# TCDM_03631, NADH-dependent fumarate reductase in Trypanosoma cruzi [V5DJK9]

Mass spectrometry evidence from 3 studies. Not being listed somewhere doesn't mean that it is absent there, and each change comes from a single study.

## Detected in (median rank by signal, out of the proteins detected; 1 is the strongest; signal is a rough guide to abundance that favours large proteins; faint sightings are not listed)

- cultured cells; no. 1200 of 3200 (3 studies, 330 to 1900)

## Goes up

- metacyclic trypomastigotes vs epimastigotes [Trypanosoma cruzi Sylvio X10 metacyclic trypomastigotes purified from culture vs Trypanosoma cruzi Sylvio X10 epimastigotes from axenic culture]: 1.6-fold (n=4)

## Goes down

- amastigotes vs epimastigotes [Trypanosoma cruzi Sylvio X10 amastigotes purified from infected H9-C2 cardiomyocyte cultures vs Trypanosoma cruzi Sylvio X10 epimastigotes from axenic culture]: 1.6-fold (n=4)